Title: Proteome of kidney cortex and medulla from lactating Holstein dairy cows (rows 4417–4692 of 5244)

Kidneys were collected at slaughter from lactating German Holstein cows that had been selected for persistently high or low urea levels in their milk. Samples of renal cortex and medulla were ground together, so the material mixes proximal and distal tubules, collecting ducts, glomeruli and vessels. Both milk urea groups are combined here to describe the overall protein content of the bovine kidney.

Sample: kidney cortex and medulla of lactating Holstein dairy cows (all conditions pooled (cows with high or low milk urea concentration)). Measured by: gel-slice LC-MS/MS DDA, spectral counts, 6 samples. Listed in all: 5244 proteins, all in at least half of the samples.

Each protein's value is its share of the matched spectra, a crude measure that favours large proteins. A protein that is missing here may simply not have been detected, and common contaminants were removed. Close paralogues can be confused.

symbol,accession,name,amount (ppm),seen in
RNPS1,A6QR16,RNA-binding protein with serine-rich domain 1,12,5/6
MB,P02192,Myoglobin,12,3/6
FOLH1,F1MUP1,glutamate carboxypeptidase II,12,3/6
C6H4orf3,G5E6P8,Chromosome 6 C4orf3 homolog,12,4/6
SLC28A1,F1N108,Sodium/nucleoside cotransporter,12,4/6
TMEM167A,Q148I3,Protein kish-A,12,6/6
RBMS1,Q3ZBP3,"RNA-binding motif, single-stranded-interacting protein 1",12,5/6
PIGT,F1N4W0,Phosphatidylinositol glycan anchor biosynthesis class T,12,5/6
ZNF419,A0ABI0NRA4,Zinc finger protein 419,12,6/6
CRNKL1,F1MZT2,Crooked neck-like protein 1,12,5/6
APOB,E1BNR0,Apolipoprotein B,12,4/6
USP11,F6RW79,Ubiquitin carboxyl-terminal hydrolase,12,4/6
AKAP7,A0ABI0NW99,A-kinase anchoring protein 7,12,4/6
C2CD2L,A7Z071,C2CD2L protein,12,4/6
SYAP1,G5E547,Synapse-associated protein 1,12,4/6
ADGRG6,A0A3Q1MTZ4,Adhesion G protein-coupled receptor G6,12,5/6
TRIR,F1MHW3,Telomerase RNA component interacting RNase,12,5/6
AAAS,Q0VC02,Aladin,12,5/6
CDC42BPA,F1MH45,Serine/threonine-protein kinase MRCK alpha,12,4/6
STAU2,A0A3Q1M011,Double-stranded RNA-binding protein Staufen homolog 2,12,4/6
REV3L,E1BPY8,DNA polymerase zeta catalytic subunit,12,5/6
NAALADL1,A6QPB7,Aminopeptidase NAALADL1,12,3/6
TSSC4,Q1LZD3,U5 small nuclear ribonucleoprotein TSSC4,12,5/6
ZC3H18,G3MX37,Zinc finger CCCH-type containing 18,12,4/6
SIL1,Q32KV6,Nucleotide exchange factor SIL1,12,5/6
LOC101905399,A0ABI0NRQ5,Dual specificity mitogen-activated protein kinase kinase 1,12,5/6
KIF13A,A0A3Q1M245,Kinesin family member 13A,12,5/6
TSSK4,F6RLA2,Testis-specific serine/threonine-protein kinase 4,12,5/6
PTTG1IP,Q2KI48,PTTG1 interacting protein,12,5/6
ROGDI,Q148F6,Protein rogdi homolog,12,4/6
CD44,Q29423,CD44 antigen,12,5/6
JAK1,A0ABI0P1V8,Tyrosine-protein kinase,12,5/6
CNOT11,E1BHL0,CCR4-NOT transcription complex subunit 11,12,4/6
MRPL57,Q3ZC04,Large ribosomal subunit protein mL63,12,4/6
SLC7A9,F6RU80,Solute carrier family 7 member 9,12,4/6
BPNT2,Q2KJ53,"Golgi-resident adenosine 3',5'-bisphosphate 3'-phosphatase",12,5/6
TSPAN14,A0A3Q1MHM8,Tetraspanin,12,5/6
MIB1,E1BJ09,E3 ubiquitin-protein ligase MIB1,12,5/6
VPS41,A0A3Q1LTK2,Vacuolar protein sorting-associated protein 41 homolog,12,4/6
PFDN6,Q17Q89,Prefoldin subunit 6,12,5/6
PRCP,Q2TA14,Lysosomal Pro-X carboxypeptidase,12,4/6
ACOT11,A0A3Q1M171,Acyl-coenzyme A thioesterase 11,12,4/6
CWC15,Q2KJD3,Spliceosome-associated protein CWC15 homolog,12,5/6
DYNLRB2,Q32P85,Dynein light chain roadblock-type 2,12,5/6
BCAS1,A0A3Q1LQB6,Brain enriched myelin associated protein 1,12,5/6
DTNBP1,Q2HJA5,Dysbindin,12,5/6
USP19,F1MUD4,Ubiquitin carboxyl-terminal hydrolase 19,12,4/6
TMUB1,Q3ZBI9,Transmembrane and ubiquitin-like domain-containing protein 1,12,5/6
ATXN2,E1BE88,Ataxin 2,12,5/6
FAS,P51867,Tumor necrosis factor receptor superfamily member 6,12,5/6
MANBA,Q29444,Beta-mannosidase,12,5/6
SSU72,Q17QI2,RNA polymerase II subunit A C-terminal domain phosphatase SSU72,12,4/6
NUDT15,A0AAA9T5E4,Nucleotide triphosphate diphosphatase NUDT15,12,5/6
RABIF,Q32P83,Guanine nucleotide exchange factor MSS4,12,5/6
SDHAF3,Q0P574,"Succinate dehydrogenase assembly factor 3, mitochondrial",12,4/6
CGN,F1MYN2,Cingulin,12,4/6
ME3,A0AAA9S9H4,Malic enzyme,12,4/6
DPAGT1,Q5EA65,UDP-N-acetylglucosamine--dolichyl-phosphate N-acetylglucosaminephosphotransferase,12,4/6
ZFYVE19,A0A3Q1M5L8,Abscission/NoCut checkpoint regulator,12,4/6
APOA2,P81644,Apolipoprotein A-II,12,4/6
HABP4,A2VDN1,Hyaluronan binding protein 4,12,4/6
BTF3L4,Q2KIY7,Transcription factor BTF3 homolog 4,12,5/6
SYNPO,E1BA93,Synaptopodin,12,4/6
PNN,P79122,Pinin,12,4/6
ALG14,A0A3Q1MW72,UDP-N-acetylglucosamine transferase subunit ALG14,12,5/6
PTDSS1,Q2KHY9,Phosphatidylserine synthase 1,12,5/6
AMFR,A0AAA9S2W8,E3 ubiquitin-protein ligase AMFR,12,5/6
PROS1,P07224,Vitamin K-dependent protein S,12,5/6
GRAMD1B,A0A3Q1LXS5,GRAM domain containing 1B,12,4/6
PON3,Q1JQD3,Paraoxonase,12,4/6
JSP.1,A8E4N9,JSP.1 protein,12,4/6
SHFL,Q32L09,Shiftless antiviral inhibitor of ribosomal frameshifting protein homolog,12,4/6
LARP4,F1MHD9,La ribonucleoprotein 4,12,4/6
HDAC2,F1MFZ7,Histone deacetylase 2,12,4/6
YBX3,A0A3Q1LIJ0,Y-box binding protein 3,12,4/6
CAPS,Q0VCC0,Calcyphosin,12,4/6
MYO10,P79114,Unconventional myosin-X,12,4/6
PRKN,G3MY23,E3 ubiquitin-protein ligase parkin,12,3/6
PFDN4,Q2TBR6,Prefoldin subunit 4,12,4/6
HP,Q2TBU0,Haptoglobin,12,4/6
ANXA9,Q3ZC08,Annexin A9,11,3/6
YTHDF3,A0A3Q1MIT1,YTH domain-containing family protein,11,3/6
E1BHC0,E1BHC0,Transporter,11,4/6
CDH13,Q3B7N0,Cadherin-13,11,3/6
VPS37C,A0AAA9SNZ0,VPS37C subunit of ESCRT-I,11,4/6
KIF2A,Q2NL05,Kinesin-like protein KIF2A,11,4/6
TDH,Q2KIR8,"L-threonine 3-dehydrogenase, mitochondrial",11,4/6
HIVEP2,E1B842,HIVEP zinc finger 2,11,4/6
SPG21,Q8MJJ1,Maspardin,11,4/6
GSDMB,A0AAA9SXQ4,Gasdermin B,11,4/6
UBL5,Q3T0Z3,Ubiquitin-like protein 5,11,6/6
APTX,Q7YRZ2,Aprataxin,11,6/6
MTHFD2L,A0A3Q1N3G9,methenyltetrahydrofolate cyclohydrolase,11,6/6
CENPE,E1BG49,Centromere-associated protein E,11,5/6
G3X833,G3X833,HIG1 hypoxia inducible domain family member 1A,11,6/6
SERINC5,F1N5T9,Serine incorporator 5,11,6/6
ELOVL7,A0JNC4,Very long chain fatty acid elongase 7,11,6/6
FMC1,Q3SZA2,Protein FMC1 homolog,11,6/6
PTDSS2,A0AAA9S9X2,Phosphatidylserine synthase,11,6/6
ZNFX1,E1BN24,NFX1-type zinc finger-containing protein 1,11,6/6
LIPT1,O46419,"Lipoyl amidotransferase LIPT1, mitochondrial",11,5/6
ARL8A,A0A3Q1MCZ8,ADP ribosylation factor like GTPase 8A,11,6/6
AKAP8L,F1MMW4,A-kinase anchoring protein 8 like,11,5/6
NUP50,A0AAA9TU20,Nuclear pore complex protein Nup50,11,5/6
MARVELD1,A7MB03,MARVEL domain containing 1,11,5/6
PXK,A0AAA9ST10,PX domain-containing protein kinase-like protein,11,6/6
DENND1A,A0AAA9TEE5,DENN domain containing 1A,11,6/6
BUD31,Q2NKU3,Protein BUD31 homolog,11,6/6
ARFRP1,Q32LJ2,ADP-ribosylation factor-related protein 1,11,5/6
DNAH10,A0A3Q1LNB4,Dynein axonemal heavy chain 10,11,6/6
SLC2A1,P27674,"Solute carrier family 2, facilitated glucose transporter member 1",11,5/6
SUPT5H,A0A3Q1MQ76,Transcription elongation factor SPT5,11,5/6
AP5S1,Q58D73,Adaptor related protein complex 5 subunit sigma 1,11,5/6
FUCA2,F1N5H2,Alpha-L-fucosidase,10,6/6
GRN,E1BHY6,Progranulin,10,6/6
DMD,A0AAA9T1N8,Dystrophin,10,5/6
IMMP2L,Q2KI92,Mitochondrial inner membrane protease subunit 2,10,6/6
PRKCZ,A0AAA9TYH6,Protein kinase C,10,6/6
CASKIN2,E1BIJ3,Caskin-2,10,5/6
MEIOC,F1N524,Meiosis specific with coiled-coil domain,10,6/6
CD2BP2,A0AAA9T3B8,CD2 antigen cytoplasmic tail-binding protein 2,10,5/6
CMTR1,A2VE39,Cap-specific mRNA (nucleoside-2'-O-)-methyltransferase 1,10,6/6
MAP9,A0AAA9TDW6,Microtubule associated protein 9,10,6/6
LEKR1,F1MWT4,"Leucine, glutamate and lysine rich 1",10,6/6
LDLRAP1,A4IFV0,Low density lipoprotein receptor adapter protein 1,10,5/6
TEX10,F1MND3,Testis-expressed protein 10,10,6/6
ATP6V0D2,Q2KJB6,V-type proton ATPase subunit d 2,10,5/6
CLEC16A,A0AAA9T930,C-type lectin domain containing 16A,10,5/6
SMARCB1,Q5BIN2,SWI/SNF-related matrix-associated actin-dependent regulator of chromatin subfamily B member 1,10,4/6
BCAS3,A0AAA9TT61,BCAS3 microtubule associated cell migration factor,10,4/6
NAA35,A0AAA9SHQ2,"N-alpha-acetyltransferase 35, NatC auxiliary subunit",10,4/6
C2,Q3SYW2,Complement C2,10,4/6
CYBC1,Q3SZM3,Cytochrome b-245 chaperone 1,10,4/6
ANKRD28,A0AAA9SKI3,Ankyrin repeat domain 28,10,4/6
MCL1,A5PJR2,"MCL1 apoptosis regulator, BCL2 family member",10,5/6
ANTKMT,A0AAA9SB58,Adenine nucleotide translocase lysine methyltransferase,10,4/6
SLC10A2,F1N5D8,Ileal sodium/bile acid cotransporter,10,4/6
PPIL3,A0AAA9TWJ7,Peptidylprolyl isomerase like 3,10,4/6
REXO1,A0A3Q1ME34,RNA exonuclease 1 homolog,10,4/6
S100A13,P79342,Protein S100-A13,10,4/6
SMIM1,G3N2Z1,Small integral membrane protein 1,10,5/6
LRCH1,F1MDS5,Leucine rich repeats and calponin homology domain containing 1,10,5/6
LACC1,E1BM13,Purine nucleoside phosphorylase LACC1,10,5/6
TMEM106B,Q3ZC25,Transmembrane protein 106B,10,5/6
FTCDNL1,E1BL83,Formiminotransferase cyclodeaminase N-terminal like,10,5/6
LOC516108,F1MEN1,Uncharacterized protein,10,5/6
SMAD4,Q1HE26,Mothers against decapentaplegic homolog 4,10,5/6
CADPS2,A0A3Q1N8H5,Calcium dependent secretion activator 2,10,4/6
POLB,Q27958,DNA polymerase beta,10,4/6
INHCA,A0A3Q1MUV9,Inhibitor of carbonic anhydrase,10,5/6
CDK6,A0A3Q1MFJ6,cyclin-dependent kinase,10,5/6
GPX7,A6QLY2,Glutathione peroxidase 7,10,4/6
A0A3Q1LY50,A0A3Q1LY50,Sulfurtransferase,10,4/6
CYB5D2,E1BLU0,Membrane-associated progesterone receptor component 1,10,4/6
METTL17,Q2TBP8,"Ribosome assembly protein METTL17, mitochondrial",10,4/6
ITCH,A0A3Q1LR68,E3 ubiquitin-protein ligase,10,5/6
BRK1,A8YXX8,Protein BRICK1,10,5/6
ZNF207,F1MVH9,Zinc finger protein 207,10,5/6
PRPF4,Q3MHE2,U4/U6 small nuclear ribonucleoprotein Prp4,10,5/6
CYBRD1,A0AAA9SPZ0,Plasma membrane ascorbate-dependent reductase CYBRD1,10,6/6
Q3ZC78,Q3ZC78,UPF0729 protein C18orf32 homolog,10,6/6
TCOF1,E1BHU1,Treacle ribosome biosis factor 1,10,5/6
SLC25A29,Q08DK7,Mitochondrial basic amino acids transporter,10,6/6
ATXN7L3B,A0JNM0,Ataxin 7 like 3B,10,6/6
COL20A1,G3N021,Collagen alpha-1(XX) chain,10,6/6
POLR2D,Q1JQ91,DNA-directed RNA polymerase II subunit RPB4,10,5/6
CORO2A,Q32LP9,Coronin-2A,10,6/6
TMTC3,E1BG63,Protein O-mannosyl-transferase TMTC3,10,6/6
PEX7,A0AAA9T866,Peroxin-7,10,4/6
C23H6orf47,A0AAA9SWL7,Chromosome 23 C6orf47 homolog,9.9,4/6
CIB1,Q17QE5,Calcium and integrin-binding protein 1,9.9,4/6
LOC532875,A0AAA9T341,AAA+ ATPase domain-containing protein,9.9,4/6
U2SURP,A0AAA9SW45,U2 snRNP-associated SURP motif-containing protein,9.9,4/6
M1ZMP2,M1ZMP2,aldehyde oxidase,9.9,4/6
GUF1,A6QLJ3,"Translation factor GUF1, mitochondrial",9.9,4/6
MASP2,E1BJ49,Complement C1s subcomponent,9.9,4/6
ERG28,Q3T018,Chromosome 14 open reading frame 1 ortholog,9.9,4/6
TRANK1,A0AAA9SEL9,Tetratricopeptide repeat and ankyrin repeat containing 1,9.9,4/6
WWP2,A0A3Q1NIL1,E3 ubiquitin-protein ligase,9.9,4/6
SPPL2A,A0A3Q1M238,Signal peptide peptidase like 2A,9.9,4/6
MTRF1L,Q2KI15,"Peptide chain release factor 1-like, mitochondrial",9.9,4/6
RNGTT,A0A3Q1MIQ1,mRNA-capping enzyme,9.9,4/6
ABCF2,Q2KJA2,ATP-binding cassette sub-family F member 2,9.9,4/6
DUSP19,A0AAA9TVN4,Dual specificity protein phosphatase 19,9.9,4/6
PTAR1,A0AAA9T7H1,Protein prenyltransferase alpha subunit repeat containing 1,9.9,4/6
FRRS1,A2VE04,Ferric-chelate reductase 1,9.8,3/6
AGPAT5,A0A3S5ZPU2,1-acylglycerol-3-phosphate O-acyltransferase 5,9.8,3/6
HDGFL3,A0AAA9TTJ4,HDGF like 3,9.8,3/6
MRPL54,Q3MHJ5,Large ribosomal subunit protein mL54,9.8,3/6
IK,A4FUY8,IK cytokine,9.8,3/6
MCF2L,A0A3Q1ML21,MCF.2 cell line derived transforming sequence like,9.8,4/6
CCDC170,F1MC70,Coiled-coil domain containing 170,9.8,4/6
HARS2,A5D7V9,"Histidine--tRNA ligase, mitochondrial",9.8,4/6
LOC107132045,A0A3Q1M8G4,UDP-N-acetylglucosamine transferase subunit ALG13,9.8,4/6
GID8,Q32L52,Glucose-induced degradation protein 8 homolog,9.8,4/6
EDC3,E1BEA2,Enhancer of mRNA-decapping protein 3,9.8,4/6
GPR179,E1B9D3,G protein-coupled receptor 179,9.8,4/6
SPAG7,F1MZE4,Sperm-associated antigen 7,9.8,4/6
PRPF40A,G3MXT3,Pre-mRNA processing factor 40 homolog A,9.8,3/6
KIAA0930,A0AAA9STC6,KIAA0930,9.8,3/6
HIVEP1,A0A3Q1M1T1,Zinc finger protein 40,9.8,5/6
SLC25A45,F1MZF4,Solute carrier family 25 member 45,9.8,5/6
ATP6V0A2,O97681,V-type proton ATPase 116 kDa subunit a 2,9.8,5/6
RIMS1,F1N7B7,Regulating synaptic membrane exocytosis 1,9.8,5/6
TERF2IP,Q0VCT3,Telomeric repeat-binding factor 2-interacting protein 1,9.8,5/6
RNF11,Q08DI6,RING finger protein 11,9.7,3/6
RIPOR1,A0AAA9TT35,Rho family-interacting cell polarization regulator 1,9.7,3/6
ITSN2,A0A3Q1M100,Intersectin 2,9.7,4/6
ARGLU1,Q2TA42,Arginine and glutamate-rich protein 1,9.7,4/6
OGFOD2,E1BBA9,2-oxoglutarate and iron dependent oxygenase domain containing 2,9.7,4/6
PGGHG,A0ABI0NZU1,Protein-glucosylgalactosylhydroxylysine glucosidase,9.7,4/6
RASSF4,A0A3Q1LR92,Ras association domain family member 4,9.7,4/6
ATXN2L,A0A3Q1MR95,Ataxin 2 like,9.7,4/6
CCDC9,F6QX85,Coiled-coil domain containing 9,9.7,4/6
PROM2,E1BM92,Prominin 2,9.7,4/6
YLPM1,E1BGC5,YLP motif-containing protein 1,9.6,3/6
RTF1,A0AAA9SAN2,RNA polymerase-associated protein RTF1 homolog,9.6,5/6
BET1,F6Q1B2,BET1 homolog,9.6,5/6
COQ4,Q05B52,"Ubiquinone biosynthesis protein COQ4 homolog, mitochondrial",9.6,5/6
A0A3Q1MBI9,A0A3Q1MBI9,Thrombomodulin,9.6,5/6
DPP8,F1N1L4,dipeptidyl-peptidase IV,9.6,5/6
PTCD2,Q3SZ55,"Pentatricopeptide repeat-containing protein 2, mitochondrial",9.6,5/6
ENAH,F1N214,Protein enabled homolog,9.6,5/6
SELENOS,Q2KI76,Selenoprotein S,9.6,3/6
ARB2A,A0A3Q1NM09,ARB2 cotranscriptional regulator A,9.6,5/6
HERC2,E1B782,E3 ubiquitin-protein ligase HERC2,9.6,5/6
RPP25L,Q2KIR4,Ribonuclease P protein subunit p25-like protein,9.6,5/6
DPH1,Q3SYT1,2-(3-amino-3-carboxypropyl)histidine synthase subunit 1,9.6,5/6
EVL,A0A3Q1MM84,Ena/VASP-like protein,9.6,5/6
C1GALT1,Q0VC84,Glycoprotein-N-acetylgalactosamine 3-beta-galactosyltransferase 1,9.6,5/6
HS6ST1,A0ABI0P2Y5,Heparan-sulfate 6-O-sulfotransferase,9.6,5/6
METAP1D,A0A3Q1NID4,Methionine aminopeptidase,9.6,5/6
A0A6B9SCH7,A0A6B9SCH7,Ig lamda chain variable region,9.6,5/6
SLC39A14,A5D7L5,Metal cation symporter ZIP14,9.6,5/6
ZNF511,E1BLM0,Zinc finger protein 511,9.6,5/6
WDR12,Q0VC24,Ribosome biogenesis protein WDR12,9.6,5/6
ALDH1L2,A0AAA9T8F7,formyltetrahydrofolate dehydrogenase,9.6,5/6
SELENOI,Q17QM4,Ethanolaminephosphotransferase 1,9.6,5/6
PNKD,A7YY46,Probable thioesterase PNKD,9.6,5/6
ECE1,P42891,Endothelin-converting enzyme 1,9.5,4/6
LOC509155,A0A3Q1LQH2,Protein FAM177A1,9.5,4/6
SERPINB13,E1BIP8,Serpin family B member 13,9.5,4/6
MYCBP2,A0AAA9SEE8,E3 ubiquitin-protein ligase MYCBP2,9.5,3/6
COG7,A2VDR8,Conserved oligomeric Golgi complex subunit 7,9.5,3/6
PKHD1,E1BK86,Fibrocystin,9.5,3/6
ADAR,A0AAA9S255,Double-stranded RNA-specific adenosine deaminase,9.5,4/6
GLMN,E1BA27,"Glomulin, FKBP associated protein",9.5,4/6
SMNDC1,Q3T045,Survival of motor neuron-related-splicing factor 30,9.5,4/6
DGKA,A0JN54,Diacylglycerol kinase alpha,9.5,4/6
PAIP2,Q3ZC67,Polyadenylate-binding protein-interacting protein 2,9.5,4/6
Q2KHV9,Q2KHV9,Uncharacterized protein KIAA2013 homolog,9.5,4/6
PACC1,Q2KHV2,Proton-activated chloride channel,9.5,4/6
RIT1,A0AAA9TNQ2,small monomeric GTPase,9.5,4/6
CCDC127,A4FUC7,CCDC127 protein,9.5,4/6
LRCH4,A0AAA9SFQ4,Leucine-rich repeat and calponin homology domain-containing protein 4,9.4,3/6
LOC614871,A0ABI0NS00,"GTPase, IMAP family member 7",9.4,3/6
RAC2,Q9TU25,Ras-related C3 botulinum toxin substrate 2,9.4,4/6
CXHXorf38,G3X6Y2,Chromosome X CXorf38 homolog,9.4,4/6
EFHD1,Q17QM6,EF-hand domain-containing protein D1,9.4,4/6
GRB7,Q1RMW5,Growth factor receptor-bound protein 7,9.4,4/6
MVK,Q5E9T8,Mevalonate kinase,9.4,4/6
EXOSC4,Q7YRA3,Exosome complex component RRP41,9.4,4/6
PGS1,Q2KJ28,"CDP-diacylglycerol--glycerol-3-phosphate 3-phosphatidyltransferase, mitochondrial",9.4,4/6
SMIM8,A2VDV9,Small integral membrane protein 8,9.4,4/6
PRSS8,A0AAA9TPD0,tryptase,9.4,4/6
IRF2BPL,A0ABI0NYR9,Interferon regulatory factor 2 binding protein like,9.4,4/6
COX11,A3KMZ6,"Cytochrome c oxidase assembly protein COX11, mitochondrial",9.4,4/6
POLE3,Q3SZN5,DNA polymerase epsilon subunit 3,9.4,3/6
RRP12,A0A3Q1M070,Ribosomal RNA processing 12 homolog,9.4,4/6
RBPMS2,F1N2U8,"RNA binding protein, mRNA processing factor 2",9.4,4/6
BCL2L14,Q5E9L4,Apoptosis facilitator Bcl-2-like protein 14,9.4,4/6
THOC5,A4IFQ0,THO complex subunit 5 homolog,9.4,4/6
SYNRG,F1MI41,Synergin gamma,9.4,4/6
HVCN1,A0A3Q1NF89,Voltage-gated hydrogen channel 1,9.4,4/6
TMEM63A,A0AAA9SJN1,Transmembrane protein 63A,9.4,4/6
ATG16L1,E1BGS8,Autophagy related 16 like 1,9.4,4/6